**SPG1, Stationary phase gene 1 protein in Saccharomyces cerevisiae**

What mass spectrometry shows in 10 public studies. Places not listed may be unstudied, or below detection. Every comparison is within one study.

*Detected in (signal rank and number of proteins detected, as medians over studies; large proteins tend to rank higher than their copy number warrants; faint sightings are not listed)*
• colonies: rank 1700 of 2500 (1 study)

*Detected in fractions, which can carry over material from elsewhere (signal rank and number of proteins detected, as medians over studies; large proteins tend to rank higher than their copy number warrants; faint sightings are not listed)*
• cultured cells, mitochondria: rank 320 of 2800 (3 studies, 130 to 760)

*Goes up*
• Saccharomyces cerevisiae BY4741 cells | 2 h glycerol at 37°C vs glucose, wild type | quantified only in WT glycerol (n=4)
• whole cells of Saccharomyces cerevisiae strain BY4741 | oleate vs glucose as carbon source | 55× (n=4)
• haploid Saccharomyces cerevisiae cells grown in SCD medium | glucose starvation in SC medium for 20 h vs exponential growth in glucose medium | 13× (n=4)
• haploid Saccharomyces cerevisiae cells grown in SCD medium | prior heat shock vs no heat shock, 1 h glucose starvation | 4.9× (n=4)

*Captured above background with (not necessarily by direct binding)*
• Psd1-His containing complexes from mitochondria of Saccharomyces cerevisiae | Psd1-His vs untagged wild type | quantified only in Psd1-His (n=4)
• streptavidin pull-downs of biotinylated proteins from isolated mitochondria of Saccharomyces cerevisiae | intermembrane space APEX vs no APEX, wild type | quantified only in WT IMS-APEX (n=4)
• anti-HA immunoprecipitates from isolated mitochondria of Saccharomyces cerevisiae | Aim11-HA pull-down vs empty vector | quantified only in Aim11-HA (n=2)